Sus scrofa GOLM2, Protein GOLM2

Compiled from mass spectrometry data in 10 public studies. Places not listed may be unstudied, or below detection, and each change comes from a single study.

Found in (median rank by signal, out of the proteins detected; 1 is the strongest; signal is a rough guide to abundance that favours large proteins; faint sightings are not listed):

  anterior pituitary cells	rank 630 of 6400 (1 study)
  endometrium	rank 1600 of 5100 (1 study)
  pancreas	rank 1800 of 6500 (2 studies, 1800 to 1900)
  granulosa cells	rank 1700 of 3100 (1 study)
  liver	rank 2400 of 5600 (1 study)
  pancreatic ductal organoids	rank 4000 of 8300 (1 study)

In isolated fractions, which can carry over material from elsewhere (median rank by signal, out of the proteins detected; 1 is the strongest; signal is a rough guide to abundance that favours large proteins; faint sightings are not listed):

  seminal plasma, extracellular vesicles	rank 53 of 1200 (1 study)
  gastric parietal cells, stimulation-associated vesicles	rank 140 of 2400 (1 study)
  gastric parietal cells, tubulovesicles	rank 500 of 2400 (1 study)

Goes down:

  240 days vs 60 days of age — backfat of Ningxiang barrow pigs — 1.4x (n=3)